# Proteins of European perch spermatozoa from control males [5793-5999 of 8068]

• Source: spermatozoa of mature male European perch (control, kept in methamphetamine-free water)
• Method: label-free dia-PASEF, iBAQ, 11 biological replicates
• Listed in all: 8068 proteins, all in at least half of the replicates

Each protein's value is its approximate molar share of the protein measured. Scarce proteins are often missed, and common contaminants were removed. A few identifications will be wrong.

| rank | gene | accession | protein name | share (ppm) |
| --- | --- | --- | --- | --- |
| 5793 | PFLUV_G00224160 | A0A6A5DS12 | TGF-beta family profile domain-containing protein | 2.7 |
| 5794 | PFLUV_G00214320 | A0A6A5ERK9 | Beta/gamma crystallin Greek key domain-containing protein | 2.7 |
| 5795 | EPR50_G00228040 | A0A484C232 | Bcl-2 Bcl-2 homology region 1-3 domain-containing protein | 2.7 |
| 5796 | PFLUV_G00062020 | A0A6A5ENG0 | Cold shock domain-containing protein E1 | 2.7 |
| 5797 | EPR50_G00077810 | A0A484D7S5 | U-box domain-containing protein | 2.7 |
| 5798 | EPR50_G00191260 | A0A484C9W1 | Uncharacterized protein | 2.7 |
| 5799 | PFLUV_G00134870 | A0A6A5ERX5 | RING-type E3 ubiquitin transferase | 2.7 |
| 5800 | PFLUV_G00107340 | A0A6A5F3C5 | Contactin-associated protein-like 4 | 2.7 |
| 5801 | EPR50_G00053810 | A0A484DDA8 | Protein shortage in chiasmata 1 ortholog | 2.7 |
| 5802 | PFLUV_G00223690 | A0A6A5DZZ4 | DNA excision repair protein ERCC-6 | 2.7 |
| 5803 | PFLUV_G00017930 | A0A6A5FGN1 | non-specific serine/threonine protein kinase | 2.7 |
| 5804 | PFLUV_G00101530 | A0A6A5ECQ8 | Cytosolic carboxypeptidase 2 | 2.7 |
| 5805 | PFLUV_G00016420 | A0A6A5FDU0 | C2H2-type domain-containing protein | 2.7 |
| 5806 | PFLUV_G00035770 | A0A6A5FIZ6 | Calponin-homology (CH) domain-containing protein | 2.7 |
| 5807 | PFLUV_G00056670 | A0A6A5FJG0 | SEFIR domain-containing protein | 2.7 |
| 5808 | PFLUV_G00244120 | A0A6A5E6Q0 | TRPM SLOG domain-containing protein | 2.7 |
| 5809 | EPR50_G00195910 | A0A484CC93 | Rho guanine nucleotide exchange factor 11 | 2.7 |
| 5810 | EPR50_G00130570 | A0A484CUV9 | Thrombospondin-like N-terminal domain-containing protein | 2.7 |
| 5811 | PFLUV_G00145920 | A0A6A5EW46 | Chromatin assembly factor 1 subunit B C-terminal domain-containing protein | 2.7 |
| 5812 | PFLUV_G00232590 | A0A6A5DY44 | Fanconi anemia group M protein | 2.7 |
| 5813 | PFLUV_G00047620 | A0A6A5FPL6 | RNA helicase | 2.7 |
| 5814 | EPR50_G00039420 | A0A484DFW7 | Msx2-interacting protein | 2.7 |
| 5815 | PFLUV_G00265020 | A0A6A5E926 | SCA7 domain-containing protein | 2.7 |
| 5816 | EPR50_G00228870 | A0A484C690 | Myosin tail domain-containing protein | 2.7 |
| 5817 | PFLUV_G00136100 | A0A6A5E4W3 | Period circadian protein homolog 2 | 2.7 |
| 5818 | EPR50_G00210640 | A0A484C9L4 | HID1 domain-containing protein | 2.7 |
| 5819 | EPR50_G00174260 | A0A484CAQ8 | Adhesion G protein-coupled receptor A1 | 2.7 |
| 5820 | EPR50_G00000730 | A0A484DMN0 | Uncharacterized protein | 2.7 |
| 5821 | EPR50_G00212640 | A0A484C8N9 | Peptidase metallopeptidase domain-containing protein | 2.7 |
| 5822 | EPR50_G00101800 | A0A484D0I5 | Uncharacterized protein | 2.7 |
| 5823 | PFLUV_G00172780 | A0A6A5DWL5 | HMG box domain-containing protein | 2.7 |
| 5824 | EPR50_G00024730 | A0A484DID6 | Receptor ligand binding region domain-containing protein | 2.7 |
| 5825 | PFLUV_G00173470 | A0A6A5EJR0 | TNRC6 PABC binding domain-containing protein | 2.7 |
| 5826 | PFLUV_G00015600 | A0A6A5FJG2 | NACHT domain-containing protein | 2.7 |
| 5827 | EPR50_G00018830 | A0A484DLC2 | Rho GTPase-activating protein 10 | 2.7 |
| 5828 | EPR50_G00012710 | A0A484DN04 | THUMP domain-containing protein | 2.7 |
| 5829 | EPR50_G00052620 | A0A484DCU1 | DNA mismatch repair protein | 2.7 |
| 5830 | EPR50_G00192250 | A0A484CB27 | Uncharacterized protein | 2.7 |
| 5831 | PFLUV_G00180270 | A0A6A5EZ87 | Protein kinase domain-containing protein | 2.7 |
| 5832 | PFLUV_G00162490 | A0A6A5ECL5 | NACHT domain-containing protein | 2.7 |
| 5833 | EPR50_G00094420 | A0A484CYS1 | Ig-like domain-containing protein | 2.7 |
| 5834 | PFLUV_G00070850 | A0A6A5FAK8 | I/LWEQ domain-containing protein | 2.7 |
| 5835 | EPR50_G00002220 | A0A484DN35 | Uncharacterized protein | 2.7 |
| 5836 | EPR50_G00090420 | A0A484D3K8 | FYVE-type domain-containing protein | 2.7 |
| 5837 | PFLUV_G00167610 | A0A6A5DY87 | C2H2-type domain-containing protein | 2.7 |
| 5838 | PFLUV_G00206470 | A0A6A5EPS4 | Alpha-mannosidase | 2.7 |
| 5839 | EPR50_G00109610 | A0A484CXV8 | Vascular endothelial growth factor receptor 3 | 2.7 |
| 5840 | PFLUV_G00248470 | A0A6A5EE26 | ERCC4 domain-containing protein | 2.7 |
| 5841 | PFLUV_G00077340 | A0A6A5FHZ0 | Peptidase C80 domain-containing protein | 2.7 |
| 5842 | EPR50_G00038290 | A0A484DEG8 | Semaphorin-3C | 2.7 |
| 5843 | EPR50_G00153680 | A0A484CG33 | Ubinuclein middle domain-containing protein | 2.7 |
| 5844 | EPR50_G00147250 | A0A484CIU5 | Phostensin/Taperin PP1-binding domain-containing protein | 2.7 |
| 5845 | PFLUV_G00181570 | A0A6A5EBD0 | Anaphase-promoting complex subunit 2 | 2.7 |
| 5846 | EPR50_G00093430 | A0A484D471 | Tryptophan 5-hydroxylase 2 | 2.7 |
| 5847 | EPR50_G00000120 | A0A484DPH2 | A-kinase anchor protein 13 | 2.7 |
| 5848 | EPR50_G00033040 | A0A484DGB4 | Protein DP71L | 2.7 |
| 5849 | EPR50_G00025170 | A0A484DI50 | SH2 domain-containing protein | 2.7 |
| 5850 | EPR50_G00129780 | A0A484CUD0 | C2H2-type domain-containing protein | 2.7 |
| 5851 | PFLUV_G00089400 | A0A6A5FIG7 | Ras-GEF domain-containing protein | 2.7 |
| 5852 | EPR50_G00155330 | A0A484CH28 | Chloride channel protein | 2.7 |
| 5853 | PFLUV_G00181060 | A0A6A5DWZ5 | Myosin tail domain-containing protein | 2.7 |
| 5854 | PFLUV_G00136820 | A0A6A5EY11 | YEATS domain-containing protein 2 | 2.7 |
| 5855 | PFLUV_G00012050 | A0A6A5FSA0 | Meiosis regulator and mRNA stability factor 1 | 2.7 |
| 5856 | EPR50_G00183710 | A0A484CG84 | Kinesin motor domain-containing protein | 2.7 |
| 5857 | PFLUV_G00152790 | A0A6A5F2G2 | ABC1 atypical kinase-like domain-containing protein | 2.7 |
| 5858 | PFLUV_G00053910 | A0A6A5EL51 | DH domain-containing protein | 2.7 |
| 5859 | EPR50_G00194020 | A0A484C6P6 | ubiquitinyl hydrolase 1 | 2.7 |
| 5860 | PFLUV_G00086970 | A0A6A5FED3 | Uncharacterized protein | 2.7 |
| 5861 | EPR50_G00118280 | A0A484CVG9 | E3 ubiquitin-protein ligase | 2.7 |
| 5862 | EPR50_G00033920 | A0A484DDK6 | Zinc finger and BTB domain containing 40 | 2.7 |
| 5863 | PFLUV_G00087530 | A0A6A5F4G3 | RNA helicase | 2.7 |
| 5864 | PFLUV_G00169610 | A0A6A5EXS3 | Protein kinase domain-containing protein | 2.7 |
| 5865 | EPR50_G00174670 | A0A484CG04 | CDT1 Geminin-binding domain-containing protein | 2.7 |
| 5866 | EPR50_G00135850 | A0A484CRK4 | [histone H3]-trimethyl-L-lysine(27) demethylase | 2.7 |
| 5867 | EPR50_G00214160 | A0A484C2B9 | CENP-T/Histone H4 histone fold domain-containing protein | 2.7 |
| 5868 | PFLUV_G00093410 | A0A6A5F446 | Uncharacterized protein | 2.7 |
| 5869 | EPR50_G00192550 | A0A484CAJ4 | SOCS box domain-containing protein | 2.7 |
| 5870 | PFLUV_G00242010 | A0A6A5EIH4 | ALMS motif domain-containing protein | 2.7 |
| 5871 | EPR50_G00175080 | A0A484CAL6 | Homeobox domain-containing protein | 2.7 |
| 5872 | EPR50_G00146830 | A0A484CIL5 | Receptor protein-tyrosine kinase | 2.7 |
| 5873 | PFLUV_G00251920 | A0A6A5E330 | Cubilin | 2.7 |
| 5874 | EPR50_G00066580 | A0A484D9R8 | C2H2-type domain-containing protein | 2.7 |
| 5875 | EPR50_G00005260 | A0A484DP82 | AAA+ ATPase domain-containing protein | 2.7 |
| 5876 | PFLUV_G00062730 | A0A6A5FK11 | Collagen alpha-1(XX) chain | 2.7 |
| 5877 | EPR50_G00015610 | A0A484DLF0 | Myosin-9 | 2.7 |
| 5878 | PFLUV_G00174840 | A0A6A5EK41 | Calcium-transporting ATPase | 2.7 |
| 5879 | PFLUV_G00273340 | A0A6A5DWQ2 | C2H2-type domain-containing protein | 2.7 |
| 5880 | EPR50_G00106840 | A0A484CX56 | Acidic fibroblast growth factor intracellular-binding protein | 2.7 |
| 5881 | EPR50_G00126810 | A0A484CTZ8 | Coiled-coil domain-containing protein 24 | 2.7 |
| 5882 | PFLUV_G00172880 | A0A6A5EE34 | Phosphoinositide 3-kinase regulatory subunit 5 | 2.7 |
| 5883 | EPR50_G00000690 | A0A484DNU3 | C2H2-type domain-containing protein | 2.7 |
| 5884 | PFLUV_G00243230 | A0A6A5EIT2 | Coiled-coil domain-containing protein 186 | 2.7 |
| 5885 | EPR50_G00109710 | A0A484CXV4 | LIM zinc-binding domain-containing protein | 2.7 |
| 5886 | PFLUV_G00023060 | A0A6A5FF84 | SH2 domain-containing protein | 2.7 |
| 5887 | EPR50_G00067420 | A0A484DA29 | Polymerase nucleotidyl transferase domain-containing protein | 2.7 |
| 5888 | EPR50_G00012520 | A0A484DKL3 | Calponin-homology (CH) domain-containing protein | 2.7 |
| 5889 | PFLUV_G00231310 | A0A6A5E2N7 | Serine/threonine-protein kinase ATR | 2.7 |
| 5890 | EPR50_G00199740 | A0A484CE14 | Phosphatidylinositol-3,5-bisphosphate 3-phosphatase | 2.7 |
| 5891 | PFLUV_G00162830 | A0A6A5EMX1 | Acyl-coenzyme A oxidase | 2.7 |
| 5892 | EPR50_G00052750 | A0A484DCT3 | Fibronectin type-III domain-containing protein | 2.7 |
| 5893 | EPR50_G00138160 | A0A484CS85 | Uncharacterized protein | 2.7 |
| 5894 | EPR50_G00135930 | A0A484CS68 | Roundabout | 2.7 |
| 5895 | PFLUV_G00056920 | A0A6A5FCY4 | Membrane-associated guanylate kinase, WW and PDZ domain-containing protein 1-like | 2.7 |
| 5896 | PFLUV_G00237070 | A0A6A5EGT5 | Phospholipid-transporting ATPase | 2.7 |
| 5897 | PFLUV_G00241600 | A0A6A5EID4 | NACHT domain-containing protein | 2.7 |
| 5898 | PFLUV_G00102550 | A0A6A5F5Y5 | DEP domain-containing protein 7 | 2.7 |
| 5899 | PFLUV_G00213720 | A0A6A5EL70 | Utrophin | 2.7 |
| 5900 | EPR50_G00003040 | A0A484DQB7 | Secretory phospholipase A2 receptor | 2.7 |
| 5901 | EPR50_G00180830 | A0A484CBX8 | Prokaryotic-type class I peptide chain release factors domain-containing protein | 2.7 |
| 5902 | PFLUV_G00105320 | A0A6A5F4M6 | SCL-interrupting locus protein | 2.7 |
| 5903 | PFLUV_G00235590 | A0A6A5E9W8 | Polyadenylate-binding protein | 2.7 |
| 5904 | PFLUV_G00027480 | A0A6A5FQ47 | G-protein coupled receptors family 2 profile 2 domain-containing protein | 2.7 |
| 5905 | PFLUV_G00053660 | A0A6A5FID3 | Inter-alpha-trypsin inhibitor heavy chain family member 6 | 2.7 |
| 5906 | EPR50_G00056520 | A0A484DDS6 | Rabphilin-3A | 2.7 |
| 5907 | EPR50_G00149260 | A0A484CK33 | Shugoshin C-terminal domain-containing protein | 2.6 |
| 5908 | PFLUV_G00149660 | A0A6A5EUT6 | A-kinase anchor 110kDa C-terminal domain-containing protein | 2.6 |
| 5909 | EPR50_G00243590 | A0A484BXY2 | DUF6729 domain-containing protein | 2.6 |
| 5910 | PFLUV_G00205880 | A0A6A5DUC2 | Versican core protein | 2.6 |
| 5911 | PFLUV_G00039650 | A0A6A5FEX1 | Inositol 1,4,5-trisphosphate receptor | 2.6 |
| 5912 | PFLUV_G00235230 | A0A6A5DYI7 | DH domain-containing protein | 2.6 |
| 5913 | PFLUV_G00059280 | A0A6A5EMJ7 | Cytohesin Ubiquitin Protein Inducing domain-containing protein | 2.6 |
| 5914 | PFLUV_G00077860 | A0A6A5FIB6 | Myb-like domain-containing protein | 2.6 |
| 5915 | PFLUV_G00168690 | A0A6A5EEM9 | IRS-type PTB domain-containing protein | 2.6 |
| 5916 | EPR50_G00042930 | A0A484DF83 | SCA7 domain-containing protein | 2.6 |
| 5917 | PFLUV_G00106360 | A0A6A5ETG7 | C3H1-type domain-containing protein | 2.6 |
| 5918 | PFLUV_G00037030 | A0A6A5FL17 | BTB domain-containing protein | 2.6 |
| 5919 | EPR50_G00080860 | A0A484D8Q9 | Myelin transcription factor 1 domain-containing protein | 2.6 |
| 5920 | PFLUV_G00230400 | A0A6A5EES5 | Rad50/SbcC-type AAA domain-containing protein | 2.6 |
| 5921 | EPR50_G00156500 | A0A484CLB4 | K Homology domain-containing protein | 2.6 |
| 5922 | EPR50_G00212450 | A0A484C271 | DNA mismatch repair protein | 2.6 |
| 5923 | PFLUV_G00224280 | A0A6A5EIK6 | EGF-like domain-containing protein | 2.6 |
| 5924 | EPR50_G00092090 | A0A484D3C9 | SOCS box domain-containing protein | 2.6 |
| 5925 | PFLUV_G00262670 | A0A6A5E823 | Ubiquitin carboxyl-terminal hydrolase | 2.6 |
| 5926 | EPR50_G00167760 | A0A484CDF1 | non-specific serine/threonine protein kinase | 2.6 |
| 5927 | PFLUV_G00254390 | A0A6A5DP21 | Homeobox domain-containing protein | 2.6 |
| 5928 | EPR50_G00164470 | A0A484CNQ7 | Major vault protein | 2.6 |
| 5929 | PFLUV_G00090560 | A0A6A5EGU3 | Hyaluronan and proteoglycan link protein 2 | 2.6 |
| 5930 | PFLUV_G00000950 | A0A6A5FN06 | Protein kinase domain-containing protein | 2.6 |
| 5931 | EPR50_G00194160 | A0A484C617 | PH domain-containing protein | 2.6 |
| 5932 | EPR50_G00107330 | A0A484CX78 | phosphoethanolamine N-methyltransferase | 2.6 |
| 5933 | PFLUV_G00126490 | A0A6A5F7C6 | Transmembrane anterior posterior transformation protein 1 homolog | 2.6 |
| 5934 | PFLUV_G00081910 | A0A6A5EEA8 | RBR-type E3 ubiquitin transferase | 2.6 |
| 5935 | PFLUV_G00053420 | A0A6A5F8N4 | Nck-associated protein 5 C-terminal domain-containing protein | 2.6 |
| 5936 | PFLUV_G00236170 | A0A6A5EA27 | Rap-GAP domain-containing protein | 2.6 |
| 5937 | PFLUV_G00152490 | A0A6A5ER57 | Nuclear migration protein nudC | 2.6 |
| 5938 | EPR50_G00094090 | A0A484CYM1 | omega-amidase | 2.6 |
| 5939 | EPR50_G00200420 | A0A484C8G8 | Transcriptional adapter | 2.6 |
| 5940 | PFLUV_G00149670 | A0A6A5EXA8 | Diacylglycerol kinase | 2.6 |
| 5941 | PFLUV_G00035230 | A0A6A5FCY9 | Retinoblastoma-associated protein A-box domain-containing protein | 2.6 |
| 5942 | PFLUV_G00143620 | A0A6A5F4P1 | MAP2/Tau projection domain-containing protein | 2.6 |
| 5943 | PFLUV_G00264680 | A0A6A5DNK2 | PHTF1/2 N-terminal domain-containing protein | 2.6 |
| 5944 | PFLUV_G00063370 | A0A6A5FIH1 | UDENN domain-containing protein | 2.6 |
| 5945 | PFLUV_G00154000 | A0A6A5EKF5 | Gasdermin pore forming domain-containing protein | 2.6 |
| 5946 | PFLUV_G00017520 | A0A6A5FGJ5 | EML-like first beta-propeller domain-containing protein | 2.6 |
| 5947 | PFLUV_G00166930 | A0A6A5DY51 | Poly [ADP-ribose] polymerase | 2.6 |
| 5948 | EPR50_G00022720 | A0A484DJM2 | Tower domain-containing protein | 2.6 |
| 5949 | EPR50_G00233800 | A0A484BZR2 | Calponin-homology (CH) domain-containing protein | 2.6 |
| 5950 | EPR50_G00187240 | A0A484CES0 | Intersectin-2 | 2.6 |
| 5951 | PFLUV_G00148940 | A0A6A5EPJ9 | Trichohyalin-like | 2.6 |
| 5952 | EPR50_G00020950 | A0A484DN22 | Cadherin domain-containing protein | 2.6 |
| 5953 | PFLUV_G00064310 | A0A6A5FEH8 | Myosin motor domain-containing protein | 2.6 |
| 5954 | PFLUV_G00110680 | A0A6A5EUL1 | Tetratricopeptide repeat protein 39A | 2.6 |
| 5955 | PFLUV_G00169140 | A0A6A5EER4 | Serine protease | 2.6 |
| 5956 | EPR50_G00078580 | A0A484D5V7 | Kinesin motor domain-containing protein | 2.6 |
| 5957 | PFLUV_G00084920 | A0A6A5F3S5 | Nibrin | 2.6 |
| 5958 | EPR50_G00061200 | A0A484D7L4 | BRCT domain-containing protein | 2.6 |
| 5959 | PFLUV_G00082310 | A0A6A5F025 | CARMIL C-terminal domain-containing protein | 2.6 |
| 5960 | PFLUV_G00063680 | A0A6A5FN72 | Protein kinase domain-containing protein | 2.6 |
| 5961 | EPR50_G00075340 | A0A484D4X9 | Sodium/hydrogen exchanger | 2.6 |
| 5962 | PFLUV_G00036210 | A0A6A5FD62 | Protein regulator of cytokinesis 1b | 2.6 |
| 5963 | PFLUV_G00108200 | A0A6A5F1Z2 | ceramidase | 2.6 |
| 5964 | PFLUV_G00024680 | A0A6A5FMN5 | Ribosomal RNA-processing protein 8 | 2.6 |
| 5965 | PFLUV_G00117410 | A0A6A5ETM8 | DUF4592 domain-containing protein | 2.6 |
| 5966 | PFLUV_G00012940 | A0A6A5FSB6 | FERM and PDZ domain-containing protein 1 | 2.6 |
| 5967 | PFLUV_G00147280 | A0A6A5EKH2 | LIM zinc-binding domain-containing protein | 2.6 |
| 5968 | EPR50_G00042110 | A0A6A5EQ23 | IF rod domain-containing protein | 2.6 |
| 5969 | PFLUV_G00211740 | A0A6A5DSP9 | Uncharacterized protein | 2.6 |
| 5970 | PFLUV_G00209060 | A0A6A5E1F1 | DNA helicase MCM9 | 2.6 |
| 5971 | PFLUV_G00243780 | A0A6A5E484 | Calcium-transporting ATPase | 2.6 |
| 5972 | EPR50_G00098360 | A0A484D165 | Hepatoma-derived growth factor-related protein 2 | 2.6 |
| 5973 | PFLUV_G00243910 | A0A6A5E5Q3 | non-specific serine/threonine protein kinase | 2.6 |
| 5974 | EPR50_G00093320 | A0A484D3W4 | Laminin subunit beta-4 | 2.6 |
| 5975 | EPR50_G00017370 | A0A484DN85 | Rho GTPase-activating protein 7 | 2.6 |
| 5976 | PFLUV_G00084750 | A0A6A5FE23 | SAM domain-containing protein | 2.6 |
| 5977 | PFLUV_G00108440 | A0A6A5FBL4 | Crumbs cell polarity complex component 1 | 2.6 |
| 5978 | PFLUV_G00104550 | A0A6A5FCT6 | E3 ubiquitin-protein ligase | 2.6 |
| 5979 | PFLUV_G00062080 | A0A6A5ENA0 | Rap-GAP domain-containing protein | 2.6 |
| 5980 | EPR50_G00160740 | A0A484CIG2 | HP domain-containing protein | 2.6 |
| 5981 | EPR50_G00151880 | A0A484CQF4 | Poly [ADP-ribose] polymerase | 2.6 |
| 5982 | EPR50_G00065900 | A0A484D958 | ZU5 domain-containing protein | 2.6 |
| 5983 | EPR50_G00210060 | A0A484C231 | Chromo domain-containing protein | 2.6 |
| 5984 | PFLUV_G00209120 | A0A6A5DSI3 | Exocyst complex component Sec3 PIP2-binding N-terminal domain-containing protein | 2.6 |
| 5985 | PFLUV_G00240750 | A0A6A5EC58 | PDZ domain-containing protein | 2.6 |
| 5986 | EPR50_G00047680 | A0A484DCY8 | Poly [ADP-ribose] polymerase | 2.6 |
| 5987 | EPR50_G00148110 | A0A484CKE5 | Rab-GAP TBC domain-containing protein | 2.6 |
| 5988 | PFLUV_G00041060 | A0A6A5F8H2 | Calpastatin | 2.6 |
| 5989 | PFLUV_G00217760 | A0A6A5DTF6 | NACHT domain-containing protein | 2.6 |
| 5990 | PFLUV_G00112260 | A0A6A5FCI6 | Voltage-dependent calcium channel beta subunit-associated regulatory protein | 2.6 |
| 5991 | EPR50_G00152330 | A0A484CL49 | Serine/threonine-protein phosphatase 1 regulatory subunit 10 | 2.6 |
| 5992 | PFLUV_G00205250 | A0A6A5EUL8 | N-acetyltransferase domain-containing protein | 2.6 |
| 5993 | PFLUV_G00107190 | A0A6A5F8M5 | RBR-type E3 ubiquitin transferase | 2.6 |
| 5994 | EPR50_G00101190 | A0A484D0N8 | PLAC domain-containing protein | 2.6 |
| 5995 | PFLUV_G00233480 | A0A6A5EFS6 | Kinesin motor domain-containing protein | 2.6 |
| 5996 | EPR50_G00018350 | A0A484DNW4 | DnaJ homolog subfamily B member 14 | 2.6 |
| 5997 | EPR50_G00211840 | A0A484C1T4 | Kinesin motor domain-containing protein | 2.6 |
| 5998 | PFLUV_G00246450 | A0A6A5E7B8 | ERCC4 domain-containing protein | 2.6 |
| 5999 | PFLUV_G00033810 | A0A6A5FM77 | PHD finger protein 10 | 2.6 |